== Caenorhabditis elegans mmab-1 MethylMalonic Aciduria type B homolog ==

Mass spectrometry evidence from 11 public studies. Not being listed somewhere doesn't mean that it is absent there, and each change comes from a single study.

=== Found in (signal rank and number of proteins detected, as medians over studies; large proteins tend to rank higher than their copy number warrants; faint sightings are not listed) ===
dauer larva; rank 1700 of 3100 (1 study)
whole body; rank 2700 of 5100 (4 studies, 1700 to 3400)
larva; rank 2200 of 3300 (1 study)
whole animal; rank 3000 of 5000 (3 studies, 2800 to 3600)
whole organism; rank 3100 of 5100 (3 studies, 2400 to 3300)